# PIP3 38:4

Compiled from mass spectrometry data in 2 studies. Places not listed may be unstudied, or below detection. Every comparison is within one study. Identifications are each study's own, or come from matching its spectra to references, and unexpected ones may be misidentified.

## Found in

A549-ACE2 cells (Homo sapiens); 1 study
brain (Mus musculus); 1 study
colon (Mus musculus); 1 study
heart (Mus musculus); 1 study
kidney (Mus musculus); 1 study
liver (Mus musculus); 1 study
lung (Mus musculus); 1 study
pancreas (Mus musculus); 1 study
skeletal muscle (Mus musculus); 1 study
small intestine (Mus musculus); 1 study
spleen (Mus musculus); 1 study
stomach (Mus musculus); 1 study
testis (Mus musculus); 1 study
white adipose tissue (Mus musculus); 1 study

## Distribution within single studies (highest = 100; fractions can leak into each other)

Mus musculus: brain 100, lung 73, spleen 73, liver 36, down to testis 5

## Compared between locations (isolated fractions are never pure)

liver vs brain [Mus musculus]: 2.8× lower (n=3)
white adipose tissue vs liver [Mus musculus]: 3.1× lower (n=3)